Dspp – Dentin sialophosphoprotein in Mus musculus [P97399]

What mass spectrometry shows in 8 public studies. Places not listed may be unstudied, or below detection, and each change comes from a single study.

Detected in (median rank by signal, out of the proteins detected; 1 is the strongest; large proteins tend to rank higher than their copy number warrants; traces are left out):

* blood plasma  #540 of 1200 (4 studies, 300 to 1500)
* blood serum  #480 of 950 (2 studies, 290 to 670)
* cerebrospinal fluid  #720 of 1100 (1 study)
* saliva  #1500 of 2200 (1 study)

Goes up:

* blood serum of adult male C57BL/6JCrl mice; adenine-induced chronic kidney disease vs control diet, both vehicle-treated: 2x (n=5)